## MROH2A, Maestro heat-like repeat-containing protein family member 2A in Homo sapiens

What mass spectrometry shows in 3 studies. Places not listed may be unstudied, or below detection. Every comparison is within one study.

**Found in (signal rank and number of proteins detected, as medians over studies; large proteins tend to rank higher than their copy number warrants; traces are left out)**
liver sinusoidal endothelial cells — rank 2500 of 6800 (1 study)
hepatic stellate cells — rank 2500 of 6400 (1 study)
MKL-1 cells (Homo sapiens with Merkel cell polyomavirus) — rank 2600 of 3900 (1 study)

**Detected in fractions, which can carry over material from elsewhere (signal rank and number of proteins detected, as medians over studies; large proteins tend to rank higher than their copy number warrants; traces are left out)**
MDA-MB-231 cells, mitochondria — rank 550 of 2100 (1 study)
T47D cells, mitochondria — rank 570 of 2100 (1 study)
MCF-12F cells, mitochondria — rank 580 of 2100 (1 study)

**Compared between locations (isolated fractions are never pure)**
liver sinusoidal endothelial cells vs hepatocytes, in Homo sapiens: 3.8× lower (n=3)